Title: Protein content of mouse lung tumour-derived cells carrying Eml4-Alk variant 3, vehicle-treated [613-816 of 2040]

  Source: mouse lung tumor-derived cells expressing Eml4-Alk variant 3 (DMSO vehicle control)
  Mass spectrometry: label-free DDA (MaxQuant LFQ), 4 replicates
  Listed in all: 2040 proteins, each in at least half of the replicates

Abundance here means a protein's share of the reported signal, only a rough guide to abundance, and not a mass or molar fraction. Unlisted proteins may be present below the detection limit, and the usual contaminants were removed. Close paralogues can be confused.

  Dld [O08749] [0.02%]
  Hsd17b4 [P51660] [0.02%]
  Vps35 [Q9EQH3] [0.02%]
  Nme1 [P15532] [0.02%]
  Ranbp3 [Q9CT10] [0.02%]
  Xrn2 [Q9DBR1] [0.02%]
  Mtdh [Q80WJ7] [0.02%]
  Txnrd1 [Q9JMH6] [0.02%]
  Mapk3 [Q63844] [0.02%]
  Nars1 [Q8BP47] [0.02%]
  Ddx6 [P54823] [0.02%]
  Cndp2 [Q9D1A2] [0.02%]
  Ipo5 [Q8BKC5] [0.02%]
  Tmsb10 [Q6ZWY8] [0.02%]
  Psmb5 [O55234] [0.02%]
  Mta2 [Q9R190] [0.02%]
  Myo18a [Q9JMH9] [0.02%]
  Srsf3 [P84104] [0.02%]
  Epb41l2 [O70318] [0.02%]
  Larp4 [Q8BWW4] [0.02%]
  Cnn3 [Q9DAW9] [0.019%]
  Mapre1 [Q61166] [0.019%]
  Prkcsh [O08795] [0.019%]
  Prkar1a [Q9DBC7] [0.019%]
  Ttll12 [Q3UDE2] [0.019%]
  Arglu1 [Q3UL36] [0.019%]
  Atxn10 [P28658] [0.019%]
  Ide [Q9JHR7] [0.019%]
  Rps10 [P63325] [0.019%]
  Ap2b1 [Q9DBG3] [0.019%]
  Ola1 [Q9CZ30] [0.019%]
  Ilf2 [Q9CXY6] [0.019%]
  Ranbp2 [Q9ERU9] [0.018%]
  Rbm14 [Q8C2Q3] [0.018%]
  Ebna1bp2 [Q9D903] [0.018%]
  Vat1 [Q62465] [0.018%]
  Itga2 [Q62469] [0.018%]
  Snx5 [Q9D8U8] [0.018%]
  Aimp1 [P31230] [0.018%]
  Nup155 [Q99P88] [0.018%]
  Cmpk1 [Q9DBP5] [0.018%]
  Uap1l1 [Q3TW96] [0.018%]
  Akr1a1 [Q9JII6] [0.018%]
  Lrrfip1 [Q3UZ39] [0.018%]
  Gtpbp4 [Q99ME9] [0.018%]
  Eno3 [P21550] [0.018%]
  Clu [Q06890] [0.018%]
  Sf3a3 [Q9D554] [0.018%]
  Hprt1 [P00493] [0.017%]
  Akt1s1 [Q9D1F4] [0.017%]
  Rbbp4 [Q60972] [0.017%]
  Ddx1 [Q91VR5] [0.017%]
  Abcf1 [Q6P542] [0.017%]
  Xpo1 [Q6P5F9] [0.017%]
  Cdc42 [P60766] [0.017%]
  Galk1 [Q9R0N0] [0.017%]
  Etf1 [Q8BWY3] [0.017%]
  Ftsj3 [Q9DBE9] [0.017%]
  Rrm1 [P07742] [0.017%]
  Park7 [Q99LX0] [0.017%]
  Eif3f [Q9DCH4] [0.017%]
  Nup98 [Q6PFD9] [0.017%]
  Hsd17b10 [O08756] [0.017%]
  Pitrm1 [Q8K411] [0.017%]
  H2ac20/Hist2h2aa1 [Q64523] [0.017%]
  Tmed10 [Q9D1D4] [0.017%]
  Acaa1a/Acaa1b [Q921H8] [0.017%]
  Thop1 [Q8C1A5] [0.017%]
  Supt5h [O55201] [0.017%]
  Papss1 [Q60967] [0.017%]
  Epha2 [Q03145] [0.016%]
  Ddx46 [Q569Z5] [0.016%]
  Ogdh [Q60597] [0.016%]
  Hspa1a/Hspa1b [Q61696] [0.016%]
  Vapb [Q9QY76] [0.016%]
  S100a10 [P08207] [0.016%]
  Flnc [Q8VHX6] [0.016%]
  Nmt1 [O70310] [0.016%]
  Tpm3 [E9Q7Q3] [0.016%]
  Pdcd11 [Q6NS46] [0.016%]
  Dnajc7 [Q9QYI3] [0.016%]
  Rbm8a [Q9CWZ3] [0.016%]
  Srsf5 [O35326] [0.016%]
  Psmd5 [Q8BJY1] [0.016%]
  Wars1 [P32921] [0.016%]
  Mtco2 [P00405] [0.016%]
  FAM120A [Q6A0A9] [0.016%]
  Rnps1 [Q99M28] [0.016%]
  Nasp [Q99MD9] [0.016%]
  Pdhb [Q9D051] [0.016%]
  Gsr [P47791] [0.016%]
  Nifk [Q91VE6] [0.016%]
  Mthfd1l [Q3V3R1] [0.016%]
  Rps26 [P62855] [0.015%]
  Supt16h [Q920B9] [0.015%]
  Vapa [Q9WV55] [0.015%]
  Ahnak2 [F7DBB3] [0.015%]
  Sfr1 [Q8BP27] [0.015%]
  Adh5 [P28474] [0.015%]
  C1qbp [O35658] [0.015%]
  Idh1 [O88844] [0.015%]
  Etfa [Q99LC5] [0.015%]
  Acadvl [P50544] [0.015%]
  Api5 [O35841] [0.015%]
  Ndufs1 [Q91VD9] [0.015%]
  Acat1 [Q8QZT1] [0.015%]
  Isyna1 [Q9JHU9] [0.015%]
  Eif1ad [Q3THJ3] [0.015%]
  H1-2 [P15864] [0.015%]
  Uchl5 [Q9WUP7] [0.015%]
  Aqp5 [Q9WTY4] [0.015%]
  Eif5 [P59325] [0.015%]
  Prpf6 [Q91YR7] [0.014%]
  Coro1b [Q9WUM3] [0.014%]
  Safb [D3YXK2] [0.014%]
  Rbm39 [Q8VH51] [0.014%]
  Cluh [Q5SW19] [0.014%]
  Pdha1 [P35486] [0.014%]
  Eps8 [Q08509] [0.014%]
  Baz1b [Q9Z277] [0.014%]
  Drg1 [P32233] [0.014%]
  U2surp [Q6NV83] [0.014%]
  Drap1 [Q9D6N5] [0.014%]
  Pdap1 [Q3UHX2] [0.014%]
  Naa50 [Q6PGB6] [0.014%]
  Tubb2b [Q9CWF2] [0.014%]
  Slc25a24 [Q8BMD8] [0.014%]
  Ppm1g [Q61074] [0.014%]
  Sub1 [P11031] [0.014%]
  Igf2bp2 [Q5SF07] [0.014%]
  Psma4 [Q9R1P0] [0.014%]
  Ktn1 [A0A087WQQ5] [0.014%]
  Ahsa1 [Q8BK64] [0.014%]
  Clint1 [Q99KN9] [0.014%]
  Smarcc1 [P97496] [0.014%]
  Oat [P29758] [0.014%]
  Dpp3 [Q99KK7] [0.014%]
  Ybx3 [Q9JKB3] [0.014%]
  Prpf40a [Q9R1C7] [0.014%]
  Farsb [Q9WUA2] [0.014%]
  Anp32e [P97822] [0.014%]
  Cdc5l [Q6A068] [0.014%]
  Ube2v1 [Q9CZY3] [0.014%]
  Smarca4 [Q3TKT4] [0.014%]
  Hnrnpll [Q921F4] [0.014%]
  Rad23b [P54728] [0.014%]
  Ppp2r2a [Q6P1F6] [0.014%]
  Sarnp [Q9D1J3] [0.014%]
  Jup [Q02257] [0.014%]
  Rab5c [P35278] [0.014%]
  Eif3k [Q9DBZ5] [0.014%]
  Txndc5 [Q91W90] [0.013%]
  Dlst [Q9D2G2] [0.013%]
  Msh6 [P54276] [0.013%]
  Dnm2 [P39054] [0.013%]
  Tspan8 [Q8R3G9] [0.013%]
  Mvp [Q9EQK5] [0.013%]
  Puf60 [Q3UEB3] [0.013%]
  Oxct1 [Q9D0K2] [0.013%]
  Ppp2cb [P62715] [0.013%]
  Bag6 [Q9Z1R2] [0.013%]
  Sae1 [Q9R1T2] [0.013%]
  Anln [Q8K298] [0.013%]
  Lpp [Q8BFW7] [0.013%]
  Atxn2l [Q7TQH0] [0.013%]
  Polr2b [Q8CFI7] [0.013%]
  Ap2a2 [P17427] [0.013%]
  Sart3 [Q9JLI8] [0.013%]
  Gnb2/Gnb4 [P62880] [0.013%]
  Pygb [Q8CI94] [0.013%]
  Dcps [Q9DAR7] [0.013%]
  Atp5pb [Q9CQQ7] [0.013%]
  Tuba4a [P68368] [0.013%]
  Psme3ip1 [Q91WE2] [0.013%]
  Dis3 [Q9CSH3] [0.013%]
  Pgm1 [Q9D0F9] [0.013%]
  Ddx23 [D3Z0M9] [0.013%]
  Snx9 [Q91VH2] [0.013%]
  Hdac2 [P70288] [0.013%]
  Gstm1 [P10649] [0.013%]
  Ssr4 [Q62186] [0.013%]
  Prps2 [Q9CS42] [0.013%]
  Tra2b [P62996] [0.013%]
  Dhfr [P00375] [0.012%]
  Macroh2a1 [Q9QZQ8] [0.012%]
  Wbp11 [Q923D5] [0.012%]
  Dync1li1 [Q8R1Q8] [0.012%]
  Capza2 [P47754] [0.012%]
  Etfb [Q9DCW4] [0.012%]
  Aldh9a1 [Q9JLJ2] [0.012%]
  Cbx5 [Q61686] [0.012%]
  Sec23b [Q9D662] [0.012%]
  Afg2a [Q3UMC0] [0.012%]
  Pds5b [Q4VA53] [0.012%]
  Dek [Q7TNV0] [0.012%]
  Pfkl [P12382] [0.012%]
  Capns1 [O88456] [0.012%]
  Tes [P47226] [0.012%]
  Dync1i2 [O88487] [0.012%]
  Ythdf3 [Q8BYK6] [0.012%]
  Hadhb [Q99JY0] [0.012%]
  Lig1 [P37913] [0.012%]
  Bop1 [P97452] [0.012%]
  Nans [Q99J77] [0.012%]